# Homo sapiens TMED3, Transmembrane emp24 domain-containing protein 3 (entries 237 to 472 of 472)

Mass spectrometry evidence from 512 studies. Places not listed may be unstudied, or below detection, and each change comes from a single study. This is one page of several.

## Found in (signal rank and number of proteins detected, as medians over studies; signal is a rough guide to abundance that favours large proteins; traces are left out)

• BT-20 cells | rank 4000 of 8100 (1 study)
• peripheral blood mononuclear cells | rank 3700 of 6600 (1 study)
• HPNE cells | rank 3200 of 4900 (1 study)
• Huh7 cells (Homo sapiens with MERS coronavirus) | rank 3800 of 6900 (1 study)
• astrocytes (Homo sapiens with Severe acute respiratory syndrome coronavirus 2) | rank 3400 of 5600 (1 study)
• iPSC-derived dopaminergic neurons | rank 4300 of 8800 (1 study)
• HFF-1 cells | rank 3400 of 5400 (3 studies, 2800 to 4500)
• embryoid bodies | rank 3900 of 7200 (1 study)
• LS1034 cells | rank 4100 of 7900 (1 study)
• PANC-1 cells | rank 4300 of 8400 (3 studies, 2600 to 5500)
• AGS cells | rank 3800 of 6500 (2 studies, 3300 to 4200)
• melanoma | rank 3700 of 6100 (2 studies, 3200 to 4200)
• monocyte-derived macrophages | rank 3600 of 5800 (5 studies, 2200 to 4000)
• astrocytes (Homo sapiens with Human immunodeficiency virus 1 with Severe acute respiratory syndrome coronavirus 2) | rank 3600 of 5600 (1 study)
• iPSC-derived cardiac cells | rank 4000 of 6800 (1 study)
• pluripotent stem cells | rank 3600 of 5600 (1 study)
• colon organoids | rank 4200 of 7500 (1 study)
• HPAC cells | rank 3800 of 6100 (1 study)
• KBM-7 cells | rank 4200 of 7500 (1 study)
• bladder cancer cell lines | rank 3400 of 4900 (1 study)
• cortical organoids | rank 3600 of 5500 (2 studies, 3400 to 3800)
• DLD-1 cells | rank 4300 of 7800 (4 studies, 3000 to 4400)
• HCT116 cells | rank 4300 of 7600 (6 studies, 1800 to 6200)
• BT-549 cells | rank 4200 of 7200 (2 studies, 3500 to 4900)
• pancreatic neuroendocrine neoplasm | rank 4100 of 7000 (1 study)
• WM239A cells | rank 4200 of 7200 (1 study)
• pelvis | rank 3600 of 5400 (1 study)
• Jurkat cells | rank 4300 of 7500 (6 studies, 2700 to 5200)
• breast | rank 3800 of 5900 (1 study)
• induced neurons | rank 4600 of 8700 (2 studies, 4400 to 4900)
• jejunal enterocytes | rank 3900 of 6200 (1 study)
• HEK293T cells | rank 4000 of 6300 (15 studies, middle half 2900 to 4800)
• mesangial cells | rank 4100 of 6800 (1 study)
• iPSC-derived neurons | rank 4300 of 7500 (2 studies, 3300 to 5400)
• A549 cells (Homo sapiens with Human adenovirus C serotype 5) | rank 3800 of 5600 (1 study)
• JeKo-1 cells | rank 3700 of 5500 (1 study)
• HT-1080 cells | rank 4600 of 8200 (3 studies, 3400 to 4600)
• U251 cells | rank 3700 of 5400 (1 study)
• A431 cells | rank 4000 of 6200 (2 studies, 3100 to 4900)
• SK-N-BE(2) cells | rank 4200 of 6800 (2 studies, 3600 to 4700)
• Huh7 cells | rank 4400 of 7400 (5 studies, 3300 to 5100)
• RKO cells | rank 4400 of 7300 (1 study)
• iPSC-derived cardiomyocytes | rank 4100 of 6500 (3 studies, 2900 to 4300)
• HEK293 cells | rank 4400 of 7500 (15 studies, middle half 3400 to 5400)
• Huh7 cells (Homo sapiens with Severe acute respiratory syndrome coronavirus 2) | rank 4500 of 7600 (1 study)
• LS174T cells | rank 4000 of 6000 (1 study)
• NALM-6 cells | rank 4700 of 8100 (1 study)
• skin tumor | rank 4200 of 6500 (1 study)
• H441 cells | rank 4600 of 7700 (2 studies, 4500 to 4600)
• 1321N1 cells | rank 5400 of 11000 (1 study)
• U2OS cells | rank 4200 of 6600 (3 studies, 2100 to 4500)
• SNU-C5 cells (Homo sapiens with Escherichia coli) | rank 5000 of 9100 (1 study)
• KM12 cells | rank 4300 of 6700 (1 study)
• MDA-MB-468 cells | rank 4900 of 8800 (2 studies, 4200 to 5600)
• colorectal tumor | rank 5300 of 10000 (1 study)
• K562 cells | rank 4300 of 6500 (8 studies, middle half 3600 to 5000)
• Ewing sarcoma cells | rank 4500 of 7300 (1 study)
• SKOV3-IP1 cells | rank 4200 of 6300 (1 study)
• synovial fibroblasts | rank 4100 of 6000 (1 study)
• colon cancer cells | rank 4100 of 6100 (1 study)
• HEL92.1.7 cells | rank 4000 of 5800 (1 study)
• HMy2.C1R cells | rank 4700 of 7700 (1 study)
• SNU-C5 cells | rank 4700 of 8000 (1 study)
• ARPE-19 cells | rank 4800 of 8300 (1 study)
• Hep3B2.1-7 cells | rank 4300 of 6600 (1 study)
• PC-3 cells | rank 4900 of 8300 (2 studies, 4100 to 5700)
• HFFF-TERT fibroblasts (Homo sapiens with Human betaherpesvirus 5) | rank 4800 of 7800 (1 study)
• pancreatic cancer cells | rank 4300 of 6300 (3 studies, 1600 to 4900)
• Flp-In T-REx 293 cells | rank 4900 of 8300 (1 study)
• SaOS-2 cells | rank 4500 of 7000 (1 study)
• MDA-MB-231 cells | rank 4400 of 6600 (8 studies, middle half 3600 to 5300)
• endothelial colony forming cells | rank 4900 of 8300 (1 study)
• leukemic stem/progenitor cells | rank 4800 of 7800 (1 study)
• HFFF2 cells | rank 4400 of 6700 (1 study)
• lymphoma cell lines | rank 5200 of 9100 (1 study)
• KYSE-270 cells | rank 5000 of 8300 (1 study)
• 293T cells (Homo sapiens with Severe acute respiratory syndrome coronavirus 2) | rank 4800 of 7600 (1 study)
• colon goblet cells | rank 4500 of 6800 (1 study)
• 293T cells | rank 4800 of 7600 (1 study)
• tumor | rank 4400 of 6200 (1 study)
• liver metastasis | rank 4600 of 7000 (1 study)
• SEM cells | rank 5000 of 8100 (1 study)
• microglia | rank 4700 of 7200 (1 study)
• GAMG cells | rank 4800 of 7400 (1 study)
• lentoid bodies | rank 5200 of 8700 (1 study)
• SW1990 cells | rank 4700 of 7000 (1 study)
• OPM-2 cells | rank 5100 of 8100 (1 study)
• thoracic aorta | rank 4700 of 6800 (1 study)
• A2780 cells | rank 4900 of 7300 (1 study)
• HEK293 Flp-In cells | rank 5300 of 8400 (1 study)
• Flp-In 293 cells | rank 5100 of 7700 (1 study)
• kidney tubular epithelial cells | rank 5600 of 9200 (1 study)
• COR-L24 cells | rank 5500 of 8500 (1 study)
• LP-1 cells | rank 5500 of 8100 (1 study)
• PSN1 cells | rank 5800 of 8900 (1 study)
• D283 Med cells | rank 6100 of 9600 (1 study)
• embryonic stem cells | rank 6100 of 9000 (3 studies, 3800 to 6400)

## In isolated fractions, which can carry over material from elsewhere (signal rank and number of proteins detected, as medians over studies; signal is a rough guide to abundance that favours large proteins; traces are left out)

• T47D cells, mitochondria | rank 130 of 2100 (1 study)
• A549 cells, early endosomes (Homo sapiens with Influenza A virus) | rank 420 of 7400 (1 study)
• MDA-MB-231 cells, mitochondria | rank 280 of 2100 (1 study)
• HEK293T cells, REEP5-positive ER membrane vesicles | rank 440 of 3700 (1 study)
• IMR-90 cells, soluble fraction | rank 660 of 7100 (1 study)
• MCF7 cells, extracellular vesicles | rank 250 of 940 (1 study)
• ARPE-19 cells, late endosomes | rank 470 of 2400 (1 study)
• fibroblasts, mitochondria-enriched membranes | rank 560 of 3100 (1 study)
• MCF7 cells, membrane and organelle fraction | rank 430 of 1800 (1 study)
• MCF-12F cells, mitochondria | rank 490 of 2100 (1 study)
• skin, amyloid fibril extract | rank 460 of 1900 (1 study)
• IMR-90 cells, insoluble fraction | rank 1000 of 7300 (1 study)
• ARPE-19 cells, early endosomes | rank 640 of 2600 (1 study)
• neuroblastoma xenograft, plasma membrane | rank 850 of 4300 (1 study)
• SH-SY5Y cells, plasma membrane | rank 920 of 4600 (1 study)
• NLF cells, plasma membrane | rank 990 of 4300 (1 study)
• induced pluripotent stem cells, mitochondria-enriched membranes | rank 870 of 3300 (1 study)
• AMO-1 cells, cell surface | rank 880 of 3300 (1 study)
• IMR-5 cells, plasma membrane | rank 1000 of 4500 (1 study)
• ascites, extracellular vesicles | rank 860 of 2900 (1 study)
• A549 cells, late endosomes (Homo sapiens with Influenza A virus) | rank 1400 of 7200 (1 study)
• colorectal cancer organoids, culture medium | rank 1000 of 3700 (1 study)
• HEK293T cells, microsomes | rank 1500 of 6400 (1 study)
• SK-N-AS cells, plasma membrane | rank 1300 of 4400 (1 study)
• NB-EBC1 cells, plasma membrane | rank 1400 of 5000 (1 study)
• engineered vascular tissue, ECM-enriched extract (guanidine) | rank 2200 of 7800 (1 study)

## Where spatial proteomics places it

• endoplasmic reticulum | MRC-5 cells, fibroblasts, THP-1 cells, iNeurons, A549 cells

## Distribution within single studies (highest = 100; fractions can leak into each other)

• HCC1569 cells 100, MCF7 cells 84, LCC2 cells 66, SK-BR-3 cells 64, down to HCC1954 cells 46
• T47D cells 100, MCF7 cells 79, HCC1419 cells 61, MDA-MB-157 cells 55, down to SUM149PT cells 37
• SUM185PE cells 100, HCC2157 cells 67, MDA-MB-453 cells 58, HCC1599 cells 43, down to BT-549 cells 31
• foreskin fibroblasts 100, embryoid bodies 44, embryonic stem cells 36
• HL-60 cells 100, ML-2 cells 82, U-937 cells 69, NB4 cells 59, down to SKM-1 cells 8
• TANOUE cells 100, NALL-1 cells 86, Kasumi-10 cells 86, MHH-CALL-2 cells 84, down to COG-LL-394h cells 20
• TT cells 100, SU.86.86 cells 70, KYSE-270 cells 25, COR-L24 cells 24
• stromal vascular fraction 100, white adipose tissue 11
• A549 cells 100, LNCaP cells 86, MCF7 cells 44, Jurkat cells 12, down to HEK293 cells 2
• T47D cells mitochondria 100, MDA-MB-231 cells mitochondria 44, MCF-12F cells mitochondria 22
• fractions of HEK293T cells: REEP5-positive ER membrane vesicles 100, microsomes 24, whole 7
• fractions of HEK293T cells: SEC61b-positive ER membrane vesicles 100, microsomes 35, whole 18
• fractions of MDA-MB-231 cells: large extracellular vesicles 100, blebbisomes 85, motile vesicles 73, small extracellular vesicles 20

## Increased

• 6 Gy irradiation (48 h) vs untreated, in PBRM1 knockout cells [human 1BR3-hTERT immortalized fibroblasts]: 1.9× (n=2)
• 22Rv1 prostate cancer cells vs benign RWPE-1 cells, both in MEM [human 22Rv1 prostate cancer cells vs human RWPE-1 benign prostate epithelial cells]: 2.6× (n=3)
• triple-negative breast tumor vs matched adjacent non-tumor tissue [surgically resected breast tissue from patients with triple-negative breast cancer]: 2.3× (n=9)
• development group (neonates and infants) vs children and adults [brain microvessels isolated from post-mortem human cortex]: quantified only in Development (n=10)
• colon tumour vs non-tumour mucosa [extracellular vesicles isolated from the interstitium of human colon tissue]: 1.7× (n=10)
• microsatellite stable colorectal cancer vs healthy colon [newly synthesized secreted proteins in culture medium of patient-derived colon organoids]: 8.3× (n=3)
• E326K GCase overexpression vs empty vector [human Flp-In T-REx HEK293 cells inducibly expressing V5-FLAG-tagged GCase or empty vector]: 1.8× (n=2)
• FLAG-UPF3A overexpression vs wild type [human HEK293 cells]: quantified only in UPF3A overexpression (n=4)
• ionizing radiation-induced senescence vs proliferating cells [human hTERT RPE-1 retinal pigment epithelial cells]: 2.7× (n=4)
• replicative senescent vs proliferative, both ATP-supplemented [NP-40-insoluble fraction of human IMR90 lung fibroblasts]: 1.6× (n=4)
• Inflachromene (5 days) vs untreated [proliferative early-passage human IMR90 lung fibroblasts]: 1.9× (n=3)
• day 60 vs day 5 of maturation, cTnC D65A mutant [human iPSC-derived cardiomyocytes]: 3.8× (n=3)
• day 17 of differentiation vs day 0 [human induced pluripotent stem cells differentiated into keratinocytes in culture]: 2.4× (n=5)
• day 4 of differentiation vs day 0 iPSCs [human Ff-I01 iPSCs differentiated into hepatocyte-like cells in 2D culture]: 1.3× (n=2)
• day 7 of differentiation vs day 0 iPSCs [human Ff-I01 iPSCs differentiated into hepatocyte-like cells in 2D culture]: 1.6× (n=3)
• day 9 of differentiation vs day 0 iPSCs [human Ff-I01 iPSCs differentiated into hepatocyte-like cells in 2D culture]: 1.4× (n=3)
• day 11 of differentiation vs day 0 iPSCs [human Ff-I01 iPSCs differentiated into hepatocyte-like cells in 2D culture]: 1.5× (n=3); this study has 3 more such comparisons
• ATP6V1E1 knockdown vs non-targeting control [lysosomes isolated by Lyso-IP from human K562 CRISPRi cells (total lysosomal extract)]: 1.9× (n=3)
• differentiation day 3 (72 h) vs proliferating myoblasts (day -1) [immortalized human KM155C25 skeletal muscle satellite cells]: 1.4× (n=3)
• differentiation day 4 (96 h) vs proliferating myoblasts (day -1) [immortalized human KM155C25 skeletal muscle satellite cells]: 1.8× (n=3)
• LNCaP prostate cancer cells vs benign RWPE-1 cells, both in MEM [human LNCaP prostate cancer cells vs human RWPE-1 benign prostate epithelial cells]: 3× (n=3)
• compound T (48 h) vs DMSO [human LNCaP cells]: 1.8× (n=3)
• lung tumor vs normal tumor-adjacent tissue [lung tissue of non-small cell lung cancer patients]: 3.2× (n=25)
• COX4I1 sgRNA vs control sgRNA [mitochondria isolated from human MOLM-13 Cas9-expressing leukemia cells]: 1.4× (n=3)
• DOT1L inhibitor plus EZH2 inhibitor vs DMSO [human OCI-Ly18 diffuse large B cell lymphoma cells]: 1.5× (n=4)
• radioresistant OE33R vs parental radiosensitive OE33P [human OE33 oesophageal adenocarcinoma cells]: 1.8× (n=4)
• day 59 duct-like organoids vs day 13 pancreatic progenitors [pancreatic cells differentiated in vitro from human embryonic stem cell line HUES8]: 1.8× (n=3)
• 48 h after enzymatic dissociation vs undissociated monolayer [human induced pluripotent stem cell-derived retinal pigment epithelium monolayers]: 1.5× (n=3)
• palbociclib 6 days vs 2 days [human RPE1 cells arrested in G1 with palbociclib]: 1.4× (n=3)
• 10 µM TBBPA vs DMSO (8 days) [in vitro differentiated human SGBS adipocytes]: 2× (n=4)
• retinoic acid in 10% FBS for 6 days vs undifferentiated [human SH-SY5Y neuroblastoma cells]: 1.9× (n=3)
• retinoic acid then retinoic acid plus TPA in 10% FBS for 6 days vs undifferentiated [human SH-SY5Y neuroblastoma cells]: 2.4× (n=3)
• retinoic acid then retinoic acid plus TPA in 3% FBS for 6 days vs undifferentiated [human SH-SY5Y neuroblastoma cells]: 2× (n=3)
• 500 nM decitabine vs untreated [human SKOV3-IP1 ovarian cancer cells]: 2× (n=3)
• hypoxia vs normoxia, both at pH 6.4 [human SW1222 colorectal cancer cells]: 2.1× (n=3)
• acidic pH 6.4 vs pH 7.4, both in hypoxia [human SW1222 colorectal cancer cells]: 1.7× (n=3)
• Semliki Forest virus infection vs mock [human THP-1 cells]: 1.8× (n=4)
• CPSF6 knockdown vs non-silencing control, both at 37 °C [human U-2 OS osteosarcoma cells]: 1.7× (n=4)
• CPSF6 knockdown vs non-silencing control, both at 39 °C [human U-2 OS osteosarcoma cells]: 2× (n=4)

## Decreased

• TGS1 knockdown vs control shRNA [human acute myeloid leukaemia cells]: 1.7× (n=3)
• EBV infection (2 days) vs uninfected [primary B cells isolated from human peripheral blood and cultured]: 1.4× (n=3)
• EBV infection (4 days) vs uninfected [primary B cells isolated from human peripheral blood and cultured]: 1.4× (n=3)
• EBV infection (7 days) vs uninfected [primary B cells isolated from human peripheral blood and cultured]: 1.5× (n=3)
• SARS-CoV-2 infection (24 h) vs mock [human Calu-3 cells]: 1.4× (n=3)
• day 120 vs day 0 of differentiation [human cerebral organoids derived from stem cells]: 1.3× (n=4)
• rosiglitazone vs solvent control [adipocytes differentiated in culture from stromal vascular fraction cells of human subcutaneous adipose tissue]: 1.8× (n=7)
• embryoid body differentiation vs undifferentiated stem cells [embryoid bodies differentiated from human H9 embryonic stem cells vs human H9 embryonic stem cells]: 1.3× (n=3)
• BRG1 knockout after 8 months vs early time point [human HCT116 colorectal cancer cells]: 1.4× (n=2)
• ATP5MG-tFT vs ILE-Deg-tFT expression [human HEK293 Flp-In T-REx cells]: 2× (n=4)
• COX6B1 knockout vs wild type [human HEK293 cells]: 1.6× (n=3)
• chronic heat stress 39 °C for 1 day vs 37 °C, wild type [human HEK293T cells]: 1.7× (n=3)
• NDUFS2 knockout vs wild type [human HEK293T cells]: 1.6× (n=3)
• HCMV infection (72 h) vs mock, in wild-type cells [human HFF-1 foreskin fibroblasts]: 1.5× (n=4)
• day 6 vs day 0 of neuronal differentiation [H9 human embryonic stem cells differentiating into induced neurons by NGN2 induction]: 1.5× (n=2)
• day 8 vs day 0 of neuronal differentiation [H9 human embryonic stem cells differentiating into induced neurons by NGN2 induction]: 1.8× (n=2)
• day 10 vs day 0 of neuronal differentiation [H9 human embryonic stem cells differentiating into induced neurons by NGN2 induction]: 1.7× (n=2)
• day 12 vs day 0 of neuronal differentiation [H9 human embryonic stem cells differentiating into induced neurons by NGN2 induction]: 1.7× (n=2)
• day 7 of neuronal induction vs undifferentiated iPSCs [human iPSC-derived cells carrying doxycycline-inducible NGN2, cultured feeder-free]: 1.6× (n=3)
• iPSC 201B7 vs parental dermal fibroblasts [human induced pluripotent stem cells 201B7 vs human dermal fibroblasts HDF1388 in culture]: 2.3× (n=3)
• day 10 of neuronal differentiation vs undifferentiated iPSCs [human KOLF2.1J iPSCs differentiated into neurons in culture]: 25× (n=5)
• hepatocellular carcinoma vs intrahepatic cholangiocarcinoma on normal liver [fresh-frozen tumour tissue from patients with liver or bile duct cancers]: 6× (n=6)
• cisplatin-resistant vs cisplatin-sensitive [human MDA-MB-231 triple-negative breast cancer cells]: 2.3× (n=3)
• cisplatin-resistant vs cisplatin-sensitive [human MDA-MB-231 triple-negative breast cancer cells]: 3.4× (n=3)
• pancreatoblastoma vs normal [formalin-fixed paraffin-embedded pancreas tissue from people]: 1.9× (n=9)
• pancreatic ductal adenocarcinoma vs normal [formalin-fixed paraffin-embedded pancreas tissue from people]: 4× (n=9)
• day 8 vs day 0 of neuronal induction, 2D culture [human ReNcell neural stem cells differentiated into neurons]: 2× (n=2)
• day 18 vs day 0 of neuronal induction, 2D culture [human ReNcell neural stem cells differentiated into neurons]: 1.9× (n=2)
• day 3 vs day 0 of neuronal induction, 3D culture [human ReNcell neural stem cells differentiated into neurons]: 1.7× (n=2)
• day 8 vs day 0 of neuronal induction, 3D culture [human ReNcell neural stem cells differentiated into neurons]: 1.7× (n=2)
• day 18 vs day 0 of neuronal induction, 3D culture [human ReNcell neural stem cells differentiated into neurons]: 1.5× (n=2)
• enlarged cells vs contact-inhibited cells, both in palbociclib for 6 days [human RPE1 cells arrested in G1 with palbociclib]: 1.7× (n=3)
• 10 µM TBBPS vs DMSO (4 days) [in vitro differentiated human SGBS adipocytes]: 1.7× (n=4)
• 10 µM TBBPS vs DMSO (8 days) [in vitro differentiated human SGBS adipocytes]: 1.7× (n=4)
• 10 µM TCBPS vs DMSO (8 days) [in vitro differentiated human SGBS adipocytes]: 1.6× (n=4)
• temozolomide for 6 days vs untreated [human U251 glioblastoma cells under continuous temozolomide treatment]: 1.6× (n=5)
• TBXT-inhibiting DARPin D4 vs control DARPin E3_5, both with IGFBP3 knockout [human UM-Chor1 chordoma cells expressing Cas9]: 1.8× (n=3)

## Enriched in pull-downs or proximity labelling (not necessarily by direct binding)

• nanoparticle set B enrichment vs no nanoparticles [human cerebrospinal fluid peptides in the flow-through of mixed-mode anion exchange glycopeptide enrichment]: quantified only in Nanoparticle B (n=2)
• TMEM192-3xHA vs TMEM192-2xFLAG IP, in TECPR2 mutant cells [lysosome immunoprecipitations from human 293T cells expressing tagged TMEM192]: 3.3× (n=4)
• GPER1-APEX2 proximity labelling vs APEX2-NES control [streptavidin pull-downs of biotinylated proteins from human HEK293T cells transiently expressing APEX2 fusion proteins]: 14× (n=3)
• GPER1-APEX2 with estradiol vs APEX2-NES control [streptavidin pull-downs of biotinylated proteins from human HEK293T cells transiently expressing APEX2 fusion proteins]: 12× (n=3)
• PLD3-FLAG pull-down vs untagged PLD3 control [anti-FLAG pull-downs from human HEK293T cells co-expressing PLD3 and FICD]: 8.7× (n=3)
• PRICKLE2 miniTurboID vs miniTurboID alone [streptavidin pull-downs of biotinylated proteins from human HEK293 T-REx cells expressing miniTurboID-V5]: 3.4× (n=5)
• PRICKLE3 miniTurboID vs miniTurboID alone [streptavidin pull-downs of biotinylated proteins from human HEK293 T-REx cells expressing miniTurboID-V5]: 3.1× (n=5)
• GFP-TSPN6 pull-down vs GFP alone [anti-GFP pull-downs from human MCF-7 cells overexpressing GFP-tagged proteins vs anti-GFP pull-downs from human MCF-7 cells overexpressing GFP]: 7× (n=4)

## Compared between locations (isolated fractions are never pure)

• late vs early endosomes, infected without amphotericin B [Homo sapiens A549 cells]: 4× lower (n=3)
• milk fat globule membrane fraction vs intact milk fat globules [washed milk fat globules from human breast milk]: 2.4× higher (n=12)
• membrane/organelle fraction vs cytosol, resting cells [Homo sapiens CD4+ T cells]: 3.2× higher (n=3)
• fibroblasts vs iPSCs [Homo sapiens]: 1.3× higher (n=3)
• foreskin fibroblasts vs HS980 embryonic stem cells [Homo sapiens]: 2.7× higher (n=3)
• nuclear vs cytoplasmic fraction, mock-infected [Homo sapiens foreskin fibroblasts]: 1.5× higher (n=3)
• immortalized HCMEC/D3 cells vs primary HBMVEC [Homo sapiens]: 3.3× lower (n=3)
• microsomes vs cell lysate [human HEK293T cells expressing cleavable epitope-tagged REEP5]: 3.2× higher (n=3)
• microsomes vs cell lysate [human HEK293T cells expressing cleavable epitope-tagged SEC61b]: 1.9× higher (n=3)
• hiPS cells vs HEK293 cells, both carrying inducible KRAB-dCas9 [Homo sapiens]: 12× higher (n=3)
• MoVes vs small EVs [extracellular vesicles from human MDA-MB-231 breast cancer cells]: 3.6× higher (n=3)
• islets vs exocrine tissue, non-pregnant [Homo sapiens]: 2.3× lower (n=6)
• stroma vs tumor epithelium [Homo sapiens]: 3.8× higher (n=15)
• SCC-25 cells vs HSC-6 cells [Homo sapiens]: 3.6× lower (n=3)
• whole adipose tissue vs stromal vascular fraction [Homo sapiens]: 6.3× lower (n=7)